Title: TASL (TLR adapter interacting with SLC15A4 on the lysosome), Homo sapiens

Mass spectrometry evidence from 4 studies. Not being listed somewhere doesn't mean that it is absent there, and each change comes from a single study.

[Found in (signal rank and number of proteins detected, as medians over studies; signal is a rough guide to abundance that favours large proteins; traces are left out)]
* THP-1 cells; no. 4600 of 7100 (1 study)

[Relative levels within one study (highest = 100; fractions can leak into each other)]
* COG-LL-402h cells 100, COG-LL-319h cells 83, Kasumi-10 cells 72, TMD5 cells 70, down to COG-LL-317 cells 6

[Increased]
* PMA-differentiated human THP-1 macrophages | heat-inactivated MVA (12 h) vs mock-infected (12 h) | 1.5-fold (n=2)

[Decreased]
* early-stage non-small cell lung cancer tumours | large cell neuroendocrine carcinoma vs adenocarcinoma | 1.5-fold (n=10)